# Homo sapiens ADPRH ADP-ribosylhydrolase ARH1

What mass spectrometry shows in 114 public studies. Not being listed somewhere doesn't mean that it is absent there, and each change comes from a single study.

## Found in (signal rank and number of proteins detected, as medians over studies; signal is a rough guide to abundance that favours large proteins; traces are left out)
  skin mast cells | rank 1200 of 2900 (1 study)
  synovial membrane | rank 1900 of 7000 (1 study)
  adipose tissue mast cells | rank 1300 of 3000 (1 study)
  chronic lymphocytic leukemia cells | rank 1600 of 3800 (3 studies, 980 to 1600)
  iPSC-derived microglia | rank 2100 of 6700 (2 studies, 1500 to 2700)
  bronchoalveolar lavage fluid | rank 1700 of 4600 (1 study)
  germinal vesicle oocytes | rank 2100 of 6000 (1 study)
  skin-derived mast cells | rank 1700 of 4100 (1 study)
  platelets | rank 1600 of 3500 (4 studies, 980 to 1800)
  pheochromocytoma cells | rank 1700 of 3600 (1 study)
  HMy2.C1R cells | rank 2500 of 7700 (1 study)
  mature monocyte-derived dendritic cells (Homo sapiens with human herpesvirus 1) | rank 1700 of 3800 (1 study)
  monocyte-derived macrophages | rank 2100 of 5700 (4 studies, 2000 to 3000)
  monocyte-derived mature dendritic cells (Homo sapiens with Human alphaherpesvirus 1) | rank 1800 of 3900 (1 study)
  placenta | rank 1500 of 2500 (1 study)
  monocyte-derived mature dendritic cells (Homo sapiens with Human alphaherpesvirus 2) | rank 1900 of 3900 (1 study)
  blood platelets | rank 1800 of 3700 (2 studies, 1500 to 2200)
  skeletal muscle | rank 2100 of 4400 (4 studies, 1700 to 2700)
  monocyte-derived mature dendritic cells | rank 2000 of 3900 (1 study)
  prostate | rank 1600 of 2500 (1 study)
  macrophages | rank 1900 of 3600 (2 studies, 1500 to 2400)
  mature monocyte-derived dendritic cells | rank 2000 of 3800 (1 study)
  mature monocyte-derived dendritic cells (Homo sapiens with human herpesvirus 2) | rank 2000 of 3800 (1 study)
  tonsil | rank 2300 of 5000 (1 study)
  2-cell embryo | rank 2600 of 6100 (1 study)
  myotubes | rank 2300 of 4800 (1 study)
  lung | rank 3100 of 8800 (3 studies, 3000 to 5200)
  soleus muscle | rank 2000 of 3600 (1 study)
  iPSC-derived macrophages | rank 2800 of 7200 (2 studies, 2700 to 3000)
  microglia | rank 3000 of 7200 (1 study)
  peripheral blood leukocytes | rank 2300 of 4100 (1 study)
  leukemic stem/progenitor cells | rank 3200 of 7800 (1 study)
  RC-K8 cells | rank 3300 of 7800 (1 study)
  mobilized peripheral blood CD34+ cells | rank 3400 of 8300 (1 study)
  T cells | rank 2000 of 3000 (1 study)
  endometrium | rank 2400 of 4000 (1 study)
  Ramos cells | rank 2600 of 4500 (1 study)
  THP-1 macrophages (Homo sapiens with Vaccinia virus) | rank 3400 of 7200 (1 study)
  THP-1 macrophages | rank 3100 of 5500 (3 studies, 2800 to 3200)
  peripheral blood mononuclear cells | rank 3300 of 6100 (4 studies, 910 to 3900)
  heart left ventricle | rank 3500 of 6800 (2 studies, 2900 to 4100)
  pancreatic tumor | rank 3900 of 8200 (2 studies, 3600 to 4200)
  pleura | rank 3400 of 5500 (1 study)
  HFFF-TERT fibroblasts (Homo sapiens with Human betaherpesvirus 5) | rank 4000 of 7800 (1 study)
  pancreatic islets | rank 3100 of 4700 (1 study)
  colorectal tumor | rank 4600 of 10000 (1 study)
  granulosa cells | rank 3500 of 5700 (1 study)
  SK-MEL-28 cells | rank 4900 of 11000 (1 study)
  breast tumor | rank 3900 of 6700 (1 study)
  blastocyst | rank 3600 of 5800 (1 study)
  induced pluripotent stem cells | rank 4200 of 7900 (2 studies, 3000 to 5400)
  breast | rank 4100 of 7300 (1 study)
  ovarian tumor | rank 4600 of 8900 (1 study)
  myocardium | rank 3800 of 6000 (1 study)
  urothelial cells (Homo sapiens with BK polyomavirus) | rank 4200 of 7500 (1 study)
  lung tumor | rank 4000 of 6600 (2 studies, 3700 to 4200)
  urothelial cells | rank 4200 of 7500 (1 study)
  articular chondrocytes | rank 4200 of 7200 (1 study)
  melanoma cells | rank 4400 of 7400 (1 study)
  Merkel cell carcinoma xenograft tumor (Homo sapiens with Mus musculus) | rank 5200 of 11000 (1 study)
  glioblastoma | rank 4600 of 8300 (2 studies, 3900 to 5300)
  renal proximal tubular epithelial cells | rank 4500 of 7500 (1 study)
  renal proximal tubular epithelial cells (Homo sapiens with BK polyomavirus) | rank 4500 of 7500 (1 study)
  colon | rank 4000 of 5800 (2 studies, 3200 to 4700)
  exocrine pancreas | rank 4300 of 6700 (1 study)
  MV4-11 cells | rank 4900 of 8400 (2 studies, 4600 to 5100)
  head and neck squamous cell carcinoma tumor | rank 5100 of 9200 (1 study)
  thoracic aorta | rank 4400 of 6800 (1 study)
  WM239A cells | rank 4500 of 7200 (1 study)
  mesangial cells | rank 4500 of 6800 (1 study)
  blood outgrowth endothelial cells | rank 5000 of 8300 (1 study)
  CD34+ hematopoietic stem/progenitor cells | rank 4800 of 7000 (1 study)
  PANC-1 cells | rank 5300 of 8200 (2 studies, 5000 to 5600)
  kidney tubular epithelial cells | rank 5800 of 9200 (1 study)
  PC-3 cells | rank 5800 of 9000 (1 study)
  cardiac endothelial cells | rank 5600 of 8400 (1 study)
  endothelial colony forming cells | rank 5800 of 8300 (1 study)
  lentoid bodies | rank 6000 of 8700 (1 study)
  NCI-H929 cells | rank 5900 of 8500 (1 study)
  lymphoma cell lines | rank 6200 of 9100 (1 study)
  HT-29 cells | rank 6400 of 9400 (2 studies, 6400 to 6500)
  HCT116 cells | rank 7100 of 11000 (1 study)
  HEK293 cells | rank 7400 of 11000 (1 study)

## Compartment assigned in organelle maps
  cytosol | SGBS adipocytes, SGBS preadipocytes

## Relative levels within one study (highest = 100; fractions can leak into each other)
  pleura cancer cell lines 100, skin cancer cell lines 34, haematopoietic and lymphoid cancer cell lines 30, large intestine cancer cell lines 24, down to soft tissue cancer cell lines 10
  HCC1937 cells 100, HCC1187 cells 44, HCC1954 cells 38, HCC70 cells 36, down to MCF7 cells 28
  HCC1937 cells 100, HCC2157 cells 41, HCC1599 cells 20, MDA-MB-468 cells 20, down to BT-549 cells 18
  COG-LL-356h cells 100, CCRF-SB cells 100, Kasumi-10 cells 69, TANOUE cells 40, down to ALL-PO cells 3
  NOMO-1 cells 100, K562 cells 32

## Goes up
  TGS1 knockdown vs control shRNA, in human acute myeloid leukaemia cells: 1.5x (n=3)
  osteogenic induction for 14 days vs growth medium (day 0), mock control cells, in human ASC/TERT1 adipose-derived mesenchymal stem cells carrying an empty vector: quantified only in mock day 14 (n=3)
  interferon gamma vs untreated, in cultured human brain endothelial cells: 2.4x (n=3)
  conversion into adipocyte-like cells vs non-converted fibroblasts, in normal human dermal fibroblasts cultured in vitro: 21x (n=6)
  day 17 of differentiation vs day 0, in human induced pluripotent stem cells differentiated into keratinocytes in culture: 1.6x (n=5)
  DOT1L inhibitor plus EZH2 inhibitor vs DMSO, in human OCI-Ly8 diffuse large B cell lymphoma cells: 1.9x (n=4)
  RMC-7977 (168 h) vs DMSO, in human PANC-1 pancreatic cancer cells: 1.7x (n=3)
  PC3 prostate cancer cells vs benign RWPE-1 cells, both in MEM, in human PC3 prostate cancer cells vs human RWPE-1 benign prostate epithelial cells: 3.3x (n=3)
  KSR1 knockout vs parental, in human SK-MEL-239 BRAF V600E melanoma cells: 4.7x (n=3)
  PMA-differentiated M0 macrophages vs undifferentiated THP-1 monocytes, in PMA-differentiated human THP-1 macrophages vs human THP-1 cells: 2.1x (n=3)

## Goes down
  22Rv1 prostate cancer cells vs benign RWPE-1 cells, both in MEM, in human 22Rv1 prostate cancer cells vs human RWPE-1 benign prostate epithelial cells: quantified only in RWPE-1 MEM (n=3)
  EBV infection (2 days) vs uninfected, in primary B cells isolated from human peripheral blood and cultured: 1.3x (n=3)
  EBV infection (4 days) vs uninfected, in primary B cells isolated from human peripheral blood and cultured: 2.3x (n=3)
  EBV infection (7 days) vs uninfected, in primary B cells isolated from human peripheral blood and cultured: 2.1x (n=3)
  EBV infection (14 days) vs uninfected, in primary B cells isolated from human peripheral blood and cultured: 1.6x (n=3)
  neoplastic parenchyma vs histologically healthy acinar parenchyma, in microdissected parenchymal regions of pancreas from pancreatic ductal adenocarcinoma patients: 3.6x (n=9)
  day 2 vs day 0 of neuronal differentiation, in H9 human embryonic stem cells differentiating into induced neurons by NGN2 induction: 1.4x (n=2)
  day 4 vs day 0 of neuronal differentiation, in H9 human embryonic stem cells differentiating into induced neurons by NGN2 induction: 1.4x (n=2)
  day 6 vs day 0 of neuronal differentiation, in H9 human embryonic stem cells differentiating into induced neurons by NGN2 induction: 1.7x (n=2)
  day 8 vs day 0 of neuronal differentiation, in H9 human embryonic stem cells differentiating into induced neurons by NGN2 induction: 1.4x (n=2); this study has 2 more such comparisons
  day 7 of neuronal induction vs undifferentiated iPSCs, in human iPSC-derived cells carrying doxycycline-inducible NGN2, cultured feeder-free: 3.2x (n=3)
  day 14 of neuronal induction vs undifferentiated iPSCs, in human iPSC-derived cells carrying doxycycline-inducible NGN2, cultured feeder-free: quantified only in iPSC (n=3)
  day 3 of neuronal differentiation vs undifferentiated iPSCs, in human KOLF2.1J iPSCs differentiated into neurons in culture: 2.3x (n=5)
  day 7 of neuronal differentiation vs undifferentiated iPSCs, in human KOLF2.1J iPSCs differentiated into neurons in culture: quantified only in day 0 (n=5)
  day 10 of neuronal differentiation vs undifferentiated iPSCs, in human KOLF2.1J iPSCs differentiated into neurons in culture: quantified only in day 0 (n=5)
  day 14 of neuronal differentiation vs undifferentiated iPSCs, in human KOLF2.1J iPSCs differentiated into neurons in culture: quantified only in day 0 (n=5)
  day 21 of neuronal differentiation vs undifferentiated iPSCs, in human KOLF2.1J iPSCs differentiated into neurons in culture: quantified only in day 0 (n=5)
  day 11 of differentiation vs day 0 iPSCs, in human Ff-I01 iPSCs differentiated into hepatocyte-like cells in 2D culture: 1.9x (n=3)
  day 13 of differentiation vs day 0 iPSCs, in human Ff-I01 iPSCs differentiated into hepatocyte-like cells in 2D culture: 2.8x (n=3)
  day 17 of differentiation vs day 0 iPSCs, in human Ff-I01 iPSCs differentiated into hepatocyte-like cells in 2D culture: 5.1x (n=2)
  LNCaP prostate cancer cells vs benign RWPE-1 cells, both in MEM, in human LNCaP prostate cancer cells vs human RWPE-1 benign prostate epithelial cells: quantified only in RWPE-1 MEM (n=3)
  day 18 vs day 0 of neuronal induction, 3D culture, in human ReNcell neural stem cells differentiated into neurons: 2.2x (n=2)